## CLB2, G2/mitotic-specific cyclin-2 in Saccharomyces cerevisiae

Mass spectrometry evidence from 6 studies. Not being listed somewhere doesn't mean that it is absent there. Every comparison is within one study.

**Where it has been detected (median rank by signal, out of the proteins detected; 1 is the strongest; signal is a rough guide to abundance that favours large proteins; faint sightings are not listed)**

- cultured cells  no. 2400 of 3800 (2 studies, 2300 to 2500)

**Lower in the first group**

- tunicamycin (4 h) vs untreated, in wild-type Saccharomyces cerevisiae cells grown in SCD medium: quantified only in WT untreated (n=4)
- tunicamycin (4 h) vs untreated, in rpn4 deletion cells, in wild-type Saccharomyces cerevisiae cells grown in SCD medium: quantified only in rpn4 untreated (n=4)
- 2 h glycerol at 37°C vs glucose, wild type, in Saccharomyces cerevisiae BY4741 cells: 2.5-fold (n=4)

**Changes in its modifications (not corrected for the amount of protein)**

- S128 phosphorylation (P24869): nitrogen starvation vs exponential growth, wild type, in Saccharomyces cerevisiae wild-type cells grown in synthetic dextrose complete medium: 2-fold lower (n=6)
- S55 phosphorylation (P24869): nitrogen starvation vs exponential growth, wild type, in Saccharomyces cerevisiae wild-type cells grown in synthetic dextrose complete medium: 2-fold lower (n=6)
- S55 phosphorylation (P24869): starvation vs exponential growth, in Saccharomyces cerevisiae BY4741 cells: quantified only in Exponential (n=2)